Title: Equus caballus RPS25 (40S ribosomal protein S25)

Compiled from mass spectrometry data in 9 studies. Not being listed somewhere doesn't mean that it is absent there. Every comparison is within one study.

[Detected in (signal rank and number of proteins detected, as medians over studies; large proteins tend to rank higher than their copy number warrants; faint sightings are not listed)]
- articular cartilage; rank 63 of 3000 (1 study)
- endometrium; rank 160 of 2000 (1 study)
- superficial digital flexor tendon; rank 460 of 4600 (1 study)
- deep digital flexor tendon; rank 500 of 3900 (1 study)
- common digital extensor tendon; rank 560 of 3800 (1 study)
- left ventricle; rank 770 of 4500 (1 study)
- right ventricle; rank 810 of 4600 (1 study)
- right atrium; rank 920 of 4800 (1 study)
- synovial fluid; rank 450 of 670 (1 study)
- dental pulp; rank 540 of 880 (1 study)
- left atrium; rank 1100 of 3100 (3 studies, 860 to 1500)
- myofibroblasts; rank 1200 of 3200 (1 study)